Title: Proteins of the distal (tension-side) periodontal ligament of the mouse maxillary first molar (1 to 249 of 498)

The periodontal ligament is the fibrous connective tissue that anchors a tooth root to the surrounding alveolar bone and absorbs chewing forces. Here, ligament from the distal side of the maxillary first molar root of young adult male C57BL/6J mice was cut from stained cryosections by laser microdissection, pooling tissue from several mice per sample. These molars were the untreated contralateral controls in an orthodontic tooth-movement experiment, in which this side of a moved tooth would be under tension.

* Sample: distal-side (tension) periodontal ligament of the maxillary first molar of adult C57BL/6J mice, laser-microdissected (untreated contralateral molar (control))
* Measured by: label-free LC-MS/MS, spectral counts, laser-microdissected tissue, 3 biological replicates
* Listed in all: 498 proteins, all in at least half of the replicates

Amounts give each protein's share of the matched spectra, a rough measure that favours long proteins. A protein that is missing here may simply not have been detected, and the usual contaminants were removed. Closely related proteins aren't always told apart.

Col12a1 (Collagen alpha-1(XII) chain): 7.5%; Col1a1 (Collagen alpha-1(I) chain): 3.5%; Postn (Periostin): 3.1%; Vim (Vimentin): 3.1%; Tnn (Tenascin-N): 2.7%; Lmna (Prelamin-A/C): 2.7%; Alb (Albumin): 2.3%; Col1a2 (Collagen alpha-2(I) chain): 2.3%; Col6a3 (Collagen alpha-3(VI) chain): 2%; Actb (Actin, cytoplasmic 1): 1.8%; Tubb4b (Tubulin beta-4B chain): 1.5%; Myh9 (Myosin-9): 1.3%; Plec (Plectin): 1.3%; Anxa2 (Annexin A2): 1.2%; Tuba1c (Tubulin alpha-1C chain): 1.2%; Anxa5 (Annexin A5): 1.2%; Aspn (Asporin): 1.2%; Serpinh1 (Serpin H1): 1.1%; Hspa5 (Endoplasmic reticulum chaperone BiP): 0.99%; Lum (Lumican): 0.97%; Tf (Serotransferrin): 0.86%; P4hb (Protein disulfide-isomerase): 0.84%; H4c1 (Histone H4): 0.79%; Eef1a1 (Elongation factor 1-alpha 1): 0.78%; H2bc4 (Histone H2B type 1-C/E/G): 0.75%; Atp5f1a (ATP synthase F(1) complex subunit alpha, mitochondrial): 0.74%; Bgn (Biglycan): 0.72%; Anxa1 (Annexin A1): 0.7%; Hspa8 (Heat shock cognate 71 kDa protein): 0.7%; Atp5f1b (ATP synthase F(1) complex catalytic subunit beta, mitochondrial): 0.68%.
Hbb-bs (Beta-globin): 0.67%; Hsp90b1 (Endoplasmin): 0.65%; C3 (Complement C3): 0.65%; Flna (Filamin-A): 0.64%; Ckap4 (Cytoskeleton-associated protein 4): 0.63%; Slc25a4 (ADP/ATP translocase 1): 0.61%; Hsp90ab1 (Heat shock protein HSP 90-beta): 0.6%; Msn (Moesin): 0.59%; Cltc (Clathrin heavy chain 1): 0.58%; Pdia3 (Protein disulfide-isomerase A3): 0.57%; Rrbp1 (Ribosome-binding protein 1): 0.56%; Ahnak (AHNAK nucleoprotein): 0.56%; Eef2 (Elongation factor 2): 0.53%; H2ax (Histone H2AX): 0.53%; Dsp (Desmoplakin): 0.5%; Ppib (Peptidyl-prolyl cis-trans isomerase B): 0.48%; H1-3 (Histone H1.3): 0.48%; Actn1 (Alpha-actinin-1): 0.47%; Tubb5 (Tubulin beta-5 chain): 0.45%; Anxa6 (Annexin A6): 0.45%; Aebp1 (Adipocyte enhancer-binding protein 1): 0.45%; Prdx1 (Peroxiredoxin-1): 0.44%; Hba-a1 (Alpha globin 1): 0.42%; Ywhaz (14-3-3 protein zeta/delta): 0.41%; Col6a1 (Collagen alpha-1(VI) chain): 0.35%; Serpinf1 (Pigment epithelium-derived factor): 0.35%; Col6a2 (Collagen alpha-2(VI) chain): 0.34%; Jup (Junction plakoglobin): 0.34%; Tagln2 (Transgelin-2): 0.34%; Pkm (Pyruvate kinase PKM): 0.33%.
H3c1 (Histone H3.1): 0.33%; Gsn (Gelsolin): 0.32%; Dpysl3 (Dihydropyrimidinase-related protein 3): 0.31%; Vat1 (Synaptic vesicle membrane protein VAT-1 homolog): 0.3%; Col3a1 (Collagen alpha-1(III) chain): 0.3%; Rps3 (Small ribosomal subunit protein uS3): 0.29%; Hnrnpa2b1 (Heterogeneous nuclear ribonucleoproteins A2/B1): 0.28%; Ppia (Peptidyl-prolyl cis-trans isomerase A): 0.28%; Dcn (Decorin): 0.28%; Mdh2 (Malate dehydrogenase, mitochondrial): 0.27%; Alpl (Alkaline phosphatase, tissue-nonspecific isozyme): 0.27%; Vcl (Vinculin): 0.27%; Fga (Fibrinogen alpha chain): 0.27%; Rps16 (Small ribosomal subunit protein uS9): 0.27%; Ldha (L-lactate dehydrogenase A chain): 0.26%; Vcp (Transitional endoplasmic reticulum ATPase): 0.26%; Gdi2 (Rab GDP dissociation inhibitor beta): 0.25%; Rplp0 (Large ribosomal subunit protein uL10): 0.25%; Fmod (Fibromodulin): 0.25%; Pfn1 (Profilin-1): 0.25%; Hnrnpm (Heterogeneous nuclear ribonucleoprotein M): 0.24%; Rpsa (Small ribosomal subunit protein uS2): 0.24%; Copa (Coatomer subunit alpha): 0.23%; Ppic (Peptidyl-prolyl cis-trans isomerase C): 0.23%; Tpm4 (Tropomyosin alpha-4 chain): 0.23%; Rab1a (Ras-related protein Rab-1A): 0.23%; Serpina3k (Serine protease inhibitor A3K): 0.23%; Glud1 (Glutamate dehydrogenase 1, mitochondrial): 0.22%; Hnrnpk (Heterogeneous nuclear ribonucleoprotein K): 0.22%; Apoa1 (Apolipoprotein A-I): 0.21%.
Serpina1e (Alpha-1-antitrypsin 1-5): 0.21%; Aldh2 (Aldehyde dehydrogenase, mitochondrial): 0.2%; Rab7a (Ras-related protein Rab-7a): 0.2%; Ogn (Mimecan): 0.2%; Eno1 (Alpha-enolase): 0.2%; Rps25 (Small ribosomal subunit protein eS25): 0.19%; Rps27a (Ubiquitin-ribosomal protein eS31 fusion protein): 0.19%; Rps19 (Small ribosomal subunit protein eS19): 0.19%; Rpn1 (Dolichyl-diphosphooligosaccharide--protein glycosyltransferase subunit 1): 0.18%; Slc25a5 (ADP/ATP translocase 2): 0.18%; Fkbp10 (Peptidyl-prolyl cis-trans isomerase FKBP10): 0.18%; Hdlbp (Vigilin): 0.18%; Lrp1 (Prolow-density lipoprotein receptor-related protein 1): 0.17%; Rps9 (Small ribosomal subunit protein uS4): 0.17%; H1-4 (Histone H1.4): 0.17%; Hpx (Hemopexin): 0.17%; Sec31a (Protein transport protein Sec31A): 0.16%; Pdia6 (Protein disulfide-isomerase A6): 0.16%; Prdx2 (Peroxiredoxin-2): 0.16%; Rpl6 (Large ribosomal subunit protein eL6): 0.16%; Lgals1 (Galectin-1): 0.16%; Calr (Calreticulin): 0.16%; Ighg2b (Immunoglobulin heavy constant gamma 2B): 0.16%; Thbs4 (Thrombospondin-4): 0.15%; Rack1 (Small ribosomal subunit protein RACK1): 0.15%; Rps18 (Small ribosomal subunit protein uS13): 0.15%; Mgp (Matrix Gla protein): 0.15%; Ncl (Nucleolin): 0.15%; Arpc4 (Actin-related protein 2/3 complex subunit 4): 0.15%; Txndc5 (Thioredoxin domain-containing protein 5): 0.15%.
Olfml3 (Olfactomedin-like protein 3): 0.15%; Ahsg (Alpha-2-HS-glycoprotein): 0.15%; Rps4x (Small ribosomal subunit protein eS4): 0.15%; Idh2 (Isocitrate dehydrogenase [NADP], mitochondrial): 0.15%; Hnrnpu (Heterogeneous nuclear ribonucleoprotein U): 0.14%; Septin11 (Septin-11): 0.14%; Ddost (Dolichyl-diphosphooligosaccharide--protein glycosyltransferase 48 kDa subunit): 0.14%; Rps13 (Small ribosomal subunit protein uS15): 0.14%; Ckb (Creatine kinase B-type): 0.14%; Col5a2 (Collagen alpha-2(V) chain): 0.14%; Cfl1 (Cofilin-1): 0.14%; Rpl13 (Large ribosomal subunit protein eL13): 0.14%; Tln1 (Talin-1): 0.14%; Mpz (Myelin protein P0): 0.13%; Fgb (Fibrinogen beta chain): 0.13%; Tpm3-rs7 (Tropomyosin 3, related sequence 7): 0.13%; Fbn1 (Fibrillin-1): 0.13%; Eef1g (Elongation factor 1-gamma): 0.13%; Mtco2 (Cytochrome c oxidase subunit 2): 0.13%; Fgg (Fibrinogen gamma chain): 0.12%; Eif4a1 (Eukaryotic initiation factor 4A-I): 0.12%; Dync1h1 (Cytoplasmic dynein 1 heavy chain 1): 0.12%; Nme2 (Nucleoside diphosphate kinase B): 0.12%; Col11a1 (Collagen alpha-1(XI) chain): 0.12%; Gstm1 (Glutathione S-transferase Mu 1): 0.12%; Myl12b (Myosin regulatory light chain 12B): 0.12%; Ptbp1 (Polypyrimidine tract-binding protein 1): 0.12%; Lcp1 (Plastin-2): 0.12%; Rpl24 (Large ribosomal subunit protein eL24): 0.12%; Got2 (Aspartate aminotransferase, mitochondrial): 0.12%.
Arf1 (ADP-ribosylation factor 1): 0.11%; Myl6 (Myosin light polypeptide 6): 0.11%; Snd1 (Staphylococcal nuclease domain-containing protein 1): 0.11%; Sec23a (Protein transport protein Sec23A): 0.11%; Hnrnpd (Heterogeneous nuclear ribonucleoprotein D0): 0.11%; Stt3a (Dolichyl-diphosphooligosaccharide--protein glycosyltransferase subunit STT3A): 0.11%; Iqgap1 (Ras GTPase-activating-like protein IQGAP1): 0.11%; Acat1 (Acetyl-CoA acetyltransferase, mitochondrial): 0.11%; Gnai2 (Guanine nucleotide-binding protein G(i) subunit alpha-2): 0.11%; Pabpc1 (Polyadenylate-binding protein 1): 0.11%; Ogdh (2-oxoglutarate dehydrogenase complex component E1): 0.11%; H1-0 (Histone H1.0): 0.11%; Pdia4 (Protein disulfide-isomerase A4): 0.11%; Sfpq (Splicing factor, proline- and glutamine-rich): 0.1%; Ddx39b (Spliceosome RNA helicase Ddx39b): 0.1%; Calm1 (Calmodulin-1): 0.1%; Hnrnpab (Heterogeneous nuclear ribonucleoprotein A/B): 0.1%; Copb2 (Coatomer subunit beta'): 0.1%; Hnrnpc (Heterogeneous nuclear ribonucleoproteins C1/C2): 0.1%; Uba1 (Ubiquitin-like modifier-activating enzyme 1): 0.098%; Atp5po (ATP synthase peripheral stalk subunit OSCP, mitochondrial): 0.097%; Pcbp1 (Poly(rC)-binding protein 1): 0.097%; Rpl27 (Large ribosomal subunit protein eL27): 0.097%; Capg (Macrophage-capping protein): 0.095%; Dpysl2 (Dihydropyrimidinase-related protein 2): 0.094%; Prdx5 (Peroxiredoxin-5, mitochondrial): 0.094%; Vdac1 (Non-selective voltage-gated ion channel VDAC1): 0.093%; Rcn3 (Reticulocalbin-3): 0.093%; Rpl10a (Large ribosomal subunit protein uL1): 0.092%; Ddx5 (Probable ATP-dependent RNA helicase DDX5): 0.091%.
Sfxn3 (Sideroflexin-3): 0.09%; Rab2a (Ras-related protein Rab-2A): 0.09%; H1-5 (Histone H1.5): 0.09%; Aldoa (Fructose-bisphosphate aldolase A): 0.09%; Rps14 (Small ribosomal subunit protein uS11): 0.089%; Rpl7a (Large ribosomal subunit protein eL8): 0.089%; Gnb2 (Guanine nucleotide-binding protein G(I)/G(S)/G(T) subunit beta-2): 0.089%; H1-2 (Histone H1.2): 0.088%; Rps15a (Small ribosomal subunit protein uS8): 0.088%; Asph (Aspartyl/asparaginyl beta-hydroxylase): 0.087%; Hnrnpa3 (Heterogeneous nuclear ribonucleoprotein A3): 0.087%; Arcn1 (Coatomer subunit delta): 0.086%; Dad1 (Dolichyl-diphosphooligosaccharide--protein glycosyltransferase subunit DAD1): 0.085%; Lrrc59 (Leucine-rich repeat-containing protein 59): 0.085%; Hist2h2aa1 (Histone H2A type 2-A): 0.084%; Kctd12 (BTB/POZ domain-containing protein KCTD12): 0.083%; Rpl27a (Large ribosomal subunit protein uL15): 0.082%; Rps8 (Small ribosomal subunit protein eS8): 0.082%; Fkbp9 (Peptidyl-prolyl cis-trans isomerase FKBP9): 0.082%; Arhgdia (Rho GDP-dissociation inhibitor 1): 0.081%; Mdh1 (Malate dehydrogenase, cytoplasmic): 0.081%; Aco2 (Aconitate hydratase, mitochondrial): 0.081%; Hspd1 (60 kDa heat shock protein, mitochondrial): 0.08%; Gpx3 (Glutathione peroxidase 3): 0.079%; Pzp (Pregnancy zone protein): 0.079%; Dstn (Destrin): 0.079%; Rab11b (Ras-related protein Rab-11B): 0.078%; Rpn2 (Dolichyl-diphosphooligosaccharide--protein glycosyltransferase subunit 2): 0.078%; Septin9 (Septin-9): 0.077%; Lman1 (Protein ERGIC-53): 0.077%.
Rps3a (Small ribosomal subunit protein eS1): 0.077%; Capza2 (F-actin-capping protein subunit alpha-2): 0.076%; Pcbp2 (Poly(rC)-binding protein 2): 0.076%; Atp5mf (ATP synthase F(0) complex subunit f, mitochondrial): 0.074%; D1Pas1 (Putative ATP-dependent RNA helicase Pl10): 0.073%; Ssr4 (Translocon-associated protein subunit delta): 0.072%; Rpl31 (Large ribosomal subunit protein eL31): 0.072%; Tkt (Transketolase): 0.072%; Rpl23 (Large ribosomal subunit protein uL14): 0.072%; Wdr1 (WD repeat-containing protein 1): 0.071%; Rpl11 (Large ribosomal subunit protein uL5): 0.071%; Srsf3 (Serine/arginine-rich splicing factor 3): 0.07%; Tmed10 (Transmembrane emp24 domain-containing protein 10): 0.069%; Rpl22 (Large ribosomal subunit protein eL22): 0.068%; Serpina1a (Alpha-1-antitrypsin 1-1): 0.068%; Syncrip (Heterogeneous nuclear ribonucleoprotein Q): 0.068%; Hmgb1 (High mobility group protein B1): 0.067%; Rps6 (Small ribosomal subunit protein eS6): 0.066%; Rps26 (Small ribosomal subunit protein eS26): 0.065%; Vdac2 (Non-selective voltage-gated ion channel VDAC2): 0.065%; Pgk1 (Phosphoglycerate kinase 1): 0.065%; Tpi1 (Triosephosphate isomerase): 0.065%; Rpl14 (Large ribosomal subunit protein eL14): 0.064%; Ehd3 (EH domain-containing protein 3): 0.064%; Txn (Thioredoxin): 0.063%; Lamp2 (Lysosome-associated membrane glycoprotein 2): 0.063%; Rpl13a (Large ribosomal subunit protein uL13): 0.063%; Actr3 (Actin-related protein 3): 0.062%; Spp1 (Osteopontin): 0.062%; Rpl30 (Large ribosomal subunit protein eL30): 0.062%.
Prdx6 (Peroxiredoxin-6): 0.061%; Arpc3 (Actin-related protein 2/3 complex subunit 3): 0.061%; Fkbp11 (Peptidyl-prolyl cis-trans isomerase FKBP11): 0.061%; Pcolce (Procollagen C-endopeptidase enhancer 1): 0.06%; S100a4 (Protein S100-A4): 0.06%; Hadhb (Trifunctional enzyme subunit beta, mitochondrial): 0.06%; Phb1 (Prohibitin 1): 0.06%; Niban1 (Protein Niban 1): 0.06%; Pura (Transcriptional activator protein Pur-alpha): 0.06%.

The top of the list is dominated by extracellular matrix: collagens XII, I and VI, periostin, tenascin-N, asporin, lumican and biglycan, with collagen-processing chaperones such as Serpin H1 (HSP47), BiP and protein disulfide-isomerase. Spectral counting favours large proteins, which likely helps collagen XII rank above type I collagen. The ligament is well vascularised, so plasma and blood proteins such as albumin, serotransferrin, complement C3 and beta-globin also appear.